**ADP/ATP translocase 2-like (XP_017293295.1) in Kryptolebias marmoratus**

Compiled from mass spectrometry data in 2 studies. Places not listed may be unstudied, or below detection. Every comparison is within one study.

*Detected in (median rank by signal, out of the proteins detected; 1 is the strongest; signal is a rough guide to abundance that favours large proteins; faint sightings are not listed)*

* brain  rank 95 of 810 (1 study)
* liver  rank 100 of 800 (1 study)
* gonad  rank 130 of 370 (1 study)
* forebrain  rank 450 of 1200 (1 study)